**Valine--tRNA ligase (valS) in Bacillus subtilis**

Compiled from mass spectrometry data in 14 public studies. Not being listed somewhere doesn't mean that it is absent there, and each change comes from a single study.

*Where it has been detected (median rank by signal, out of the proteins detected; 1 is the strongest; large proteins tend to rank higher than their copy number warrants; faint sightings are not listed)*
- spores | #120 of 1500 (2 studies, 84 to 150)
- spores and germinating cells | #120 of 1500 (1 study)
- cultured cells | #160 of 1700 (8 studies, middle half 120 to 190)
- pellicle biofilm | #210 of 2500 (1 study)

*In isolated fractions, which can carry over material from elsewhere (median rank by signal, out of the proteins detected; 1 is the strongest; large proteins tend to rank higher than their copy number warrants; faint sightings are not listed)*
- cultured cells, soluble fraction | #200 of 1700 (1 study)
- cultured cells, cytosol | #200 of 930 (2 studies, 160 to 250)

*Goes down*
- 60 min at 54 °C vs before heat shock, wild type, in Bacillus subtilis cultures grown in LB medium at 37 °C: 1.9x (n=3)
- transition phase vs late exponential phase, wild type, in Bacillus subtilis 168 cells grown in LB: 1.5x (n=4)
- 20 h vs 8 h of biofilm growth, in pellicle biofilm of Bacillus subtilis NCIB 3610: 1.7x (n=3)
- 32 h vs 8 h of biofilm growth, in pellicle biofilm of Bacillus subtilis NCIB 3610: 1.6x (n=3)